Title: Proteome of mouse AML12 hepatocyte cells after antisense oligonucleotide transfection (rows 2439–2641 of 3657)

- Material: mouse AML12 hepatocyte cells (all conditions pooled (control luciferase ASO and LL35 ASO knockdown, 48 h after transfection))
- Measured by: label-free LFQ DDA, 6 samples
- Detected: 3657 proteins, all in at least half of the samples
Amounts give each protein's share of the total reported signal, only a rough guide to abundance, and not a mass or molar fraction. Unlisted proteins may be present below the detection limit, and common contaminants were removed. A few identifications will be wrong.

Bckdk [O55028]: 48 ppm, found in 5 of 6; Frg1 [P97376]: 48 ppm; Chuk [Q60680]: 48 ppm; Dnajc21 [E9Q8D0]: 48 ppm; Lgalsl [Q8VED9]: 48 ppm, found in 5 of 6; Mbd2 [Q9Z2E1]: 48 ppm; Brcc3 [P46737]: 48 ppm; Usp15 [Q8R5H1]: 48 ppm; Aldh4a1 [Q8CHT0]: 48 ppm, found in 5 of 6; Mylk [Q6PDN3]: 47 ppm; Nipbl [Q6KCD5]: 47 ppm; Scaf11 [E9PZM7]: 47 ppm; Bphl [Q8R164]: 47 ppm; Pnpt1 [Q8K1R3]: 47 ppm; Stau1 [Q9Z108]: 47 ppm; Tom1l2 [Q5SRX1]: 47 ppm; Gmpr2 [Q99L27]: 47 ppm; Rrp1 [P56183]: 47 ppm; Nup85 [Q8R480]: 47 ppm.
Txn2 [P97493]: 47 ppm; Syne2 [Q6ZWQ0]: 47 ppm; Mrps17 [Q9CQE3]: 47 ppm, found in 4 of 6; Phf3 [B2RQG2]: 47 ppm; Ube3c [Q80U95]: 47 ppm; Prkci [Q62074]: 47 ppm, found in 5 of 6; Ube2z [Q3UE37]: 47 ppm; Myo9b [Q9QY06]: 47 ppm; Nup88 [Q8CEC0]: 47 ppm; Nhsl3 [A2A7S8]: 47 ppm, found in 5 of 6; Arfgef1 [G3X9K3]: 47 ppm; Ints12 [Q9D168]: 47 ppm; Ube2o [Q6ZPJ3]: 47 ppm; Kdm2a [P59997]: 47 ppm; Klhdc4 [Q921I2]: 47 ppm; Cyb5r1 [Q9DB73]: 47 ppm; Utp25 [Q8BTT6]: 47 ppm; Rnf213 [E9Q555]: 47 ppm; Rps6ka3 [P18654]: 47 ppm.
Acadsb [Q9DBL1]: 47 ppm; Mcrip1 [Q3UGS4]: 47 ppm; Rbm15 [Q0VBL3]: 47 ppm; Ilvbl [Q8BU33]: 47 ppm; Trim47 [Q8C0E3]: 46 ppm; Arid1a [A2BH40]: 46 ppm; Stoml2 [Q99JB2]: 46 ppm; Rprd1b [Q9CSU0]: 46 ppm; Klc4 [Q9DBS5]: 46 ppm; Elp2 [Q91WG4]: 46 ppm; Washc5 [Q8C2E7]: 46 ppm; Prkca [Q4VA93]: 46 ppm; Rps6kb1 [Q8BSK8]: 46 ppm, found in 4 of 6; Washc2 [Q6PGL7]: 46 ppm; Nkap [Q9D0F4]: 46 ppm, found in 5 of 6; Aven [Q9D9K3]: 46 ppm; Dag1 [Q62165]: 46 ppm; Ptar1 [E9QAB6]: 46 ppm, found in 5 of 6; Echdc1 [Q9D9V3]: 46 ppm.
Baiap2 [Q8BKX1]: 46 ppm; Pum1 [Q80U78]: 46 ppm; Myrf [Q3UR85]: 46 ppm; Wdr73 [Q9CWR1]: 46 ppm; Ero1a [Q8R180]: 45 ppm, found in 4 of 6; Kif3b [Q61771]: 45 ppm; Exosc5 [Q9CRA8]: 45 ppm; Cmss1 [Q9CZT6]: 45 ppm; Sec24a [Q3U2P1]: 45 ppm; Mrpl40 [Q9Z2Q5]: 45 ppm; Ankle2 [Q6P1H6]: 45 ppm; Phactr4 [Q501J7]: 45 ppm; Wasf2 [Q8BH43]: 45 ppm; Leo1 [Q5XJE5]: 45 ppm; Gga1 [Q8R0H9]: 45 ppm; Gatd1 [Q8BFQ8]: 45 ppm; Ccdc50 [Q810U5]: 45 ppm; Lzic [Q8K3C3]: 45 ppm; Galnt2 [Q6PB93]: 45 ppm.
Pcyt1a/Pcyt1b [P49586]: 45 ppm; Fn1 [P11276]: 45 ppm; Exosc3 [Q7TQK4]: 45 ppm; Pml [Q60953]: 45 ppm; Drg2 [Q9QXB9]: 45 ppm; Lage3 [Q9CR70]: 45 ppm, found in 4 of 6; Crat [P47934]: 45 ppm; Ank3 [G5E8K5]: 45 ppm; Chmp2a [Q9DB34]: 45 ppm, found in 4 of 6; Sympk [Q80X82]: 45 ppm; Odr4 [Q4PJX1]: 45 ppm; Hbbt1 [A8DUN2]: 45 ppm; Serpinb6b [O08804]: 45 ppm; Mtmr10 [Q7TPM9]: 45 ppm; Mid1ip1 [Q9CQ20]: 45 ppm; Nt5c3a [Q9D020]: 45 ppm; Hook3 [Q8BUK6]: 44 ppm; Pc [Q05920]: 44 ppm; Akap1 [O08715]: 44 ppm.
Pls1 [Q3V0K9]: 44 ppm; Rad50 [P70388]: 44 ppm; Kifc1 [Q9QWT9]: 44 ppm; Mab21l4 [Q8CEZ4]: 44 ppm; Dhps [Q3TXU5]: 44 ppm; Fbxo22 [Q78JE5]: 44 ppm; Bod1l [E9Q6J5]: 44 ppm; Yap1 [P46938]: 44 ppm; Inppl1 [Q6P549]: 44 ppm; Ccnt1 [Q9QWV9]: 44 ppm, found in 4 of 6; Ppt2 [O35448]: 44 ppm; Mettl26 [Q9DCS2]: 44 ppm, found in 5 of 6; Mrpl46 [Q9EQI8]: 44 ppm; Arhgap17 [Q3UIA2]: 44 ppm; Ssbp1 [Q9CYR0]: 44 ppm, found in 5 of 6; Zc2hc1a [Q8BJH1]: 44 ppm; Erc1 [Q99MI1]: 44 ppm; Fhip2a [Q8CDM8]: 44 ppm; Eefsec [Q9JHW4]: 44 ppm.
Acbd5 [Q5XG73]: 44 ppm; Ap3m1 [Q9JKC8]: 44 ppm; Anln [Q8K298]: 44 ppm; Cdkn2aip [Q8BI72]: 43 ppm; Vps52 [Q8C754]: 43 ppm, found in 5 of 6; Prmt3 [Q922H1]: 43 ppm, found in 5 of 6; Rras2 [P62071]: 43 ppm; Wdr46 [Q9Z0H1]: 43 ppm; Pter [Q60866]: 43 ppm; Cox17 [P56394]: 43 ppm; Las1l [A2BE28]: 43 ppm; Anapc1 [P53995]: 43 ppm; Dnaja3 [Q99M87]: 43 ppm; Irf2bpl [Q8K3X4]: 43 ppm; Cpd [O89001]: 43 ppm; UPF0449 protein C19orf25 homolog (Q9D7E4): 43 ppm, found in 5 of 6; Hmox2 [O70252]: 43 ppm; Anapc2 [Q8BZQ7]: 43 ppm, found in 5 of 6; Tut1 [Q8R3F9]: 43 ppm.
Pwp1 [Q99LL5]: 43 ppm; Nol9 [Q3TZX8]: 43 ppm; Exoc8 [Q6PGF7]: 43 ppm; Bms1 [Q6PGF5]: 43 ppm; Slc25a13 [Q9QXX4]: 43 ppm; Irf2bp1 [Q8R3Y8]: 43 ppm; Ncor2 [Q9WU42]: 43 ppm; Rimoc1 [Q8BR90]: 43 ppm; Golm1 [Q91XA2]: 43 ppm; Slc12a4 [Q9JIS8]: 43 ppm, found in 5 of 6; Timm17a [Q9Z0V8]: 43 ppm, found in 5 of 6; Polr2i [P60898]: 43 ppm, found in 5 of 6; Hnf1b [P27889]: 43 ppm, found in 5 of 6; Rrp8 [Q9DB85]: 43 ppm, found in 5 of 6; Cxadr [P97792]: 43 ppm; Nudcd3 [Q8R1N4]: 43 ppm; Lpcat3 [Q91V01]: 43 ppm, found in 5 of 6; Mapt [P10637]: 43 ppm; Tex264 [E9Q137]: 42 ppm.
Thoc7 [Q7TMY4]: 42 ppm; Iscu [Q9D7P6]: 42 ppm; Rai14 [Q9EP71]: 42 ppm; Exosc7 [Q9D0M0]: 42 ppm; Mvb12a [Q78HU3]: 42 ppm; Mcat [Q8R3F5]: 42 ppm; Fv1 [X2FQP5]: 42 ppm; Exoc4 [O35382]: 42 ppm; Ddx52 [Q8K301]: 42 ppm; Ubl7 [Q91W67]: 42 ppm; Urod [P70697]: 42 ppm; Pld3 [O35405]: 42 ppm, found in 4 of 6; Abraxas2 [Q3TCJ1]: 42 ppm; Usp39 [Q3TIX9]: 42 ppm; Rab34 [Q64008]: 42 ppm; Kif1c [O35071]: 42 ppm; Plpp2 [Q9DAX2]: 42 ppm, found in 5 of 6; Uri1 [Q3TLD5]: 42 ppm; Stn1 [Q8K2X3]: 42 ppm.
Utp20 [Q5XG71]: 42 ppm; Rbm42 [Q91V81]: 42 ppm; Ncoa5 [Q91W39]: 42 ppm; Vps37c [Q8R105]: 42 ppm; Paf1 [Q8K2T8]: 42 ppm; Phf6 [Q9D4J7]: 42 ppm; Kpna6 [O35345]: 42 ppm; Add2 [Q9QYB8]: 42 ppm; Dph6 [Q9CQ28]: 42 ppm; Afg3l1 [Q920A7]: 42 ppm; Basp1 [Q91XV3]: 42 ppm; Dhcr7 [O88455]: 41 ppm, found in 4 of 6; Thoc3 [Q8VE80]: 41 ppm; Ctdp1 [Q7TSG2]: 41 ppm; Cpt2 [P52825]: 41 ppm; Tfam [P40630]: 41 ppm, found in 5 of 6; Gsk3a [Q2NL51]: 41 ppm; Scd1 [P13516]: 41 ppm; Mrps30 [Q9D0G0]: 41 ppm.
Uhrf2 [Q7TMI3]: 41 ppm; Snrpb2 [Q9CQI7]: 41 ppm; Carm1 [Q9WVG6]: 41 ppm; Fhod1 [Q6P9Q4]: 41 ppm; Actr10 [Q9QZB7]: 41 ppm; Strn [O55106]: 41 ppm; Golga3 [P55937]: 41 ppm; Cdipt [Q8VDP6]: 41 ppm, found in 5 of 6; Thoc6 [Q5U4D9]: 41 ppm; Arhgef2 [Q60875]: 41 ppm; Psmd10 [Q9Z2X2]: 41 ppm; Gak [Q99KY4]: 41 ppm; Vps26c [O35075]: 41 ppm, found in 5 of 6.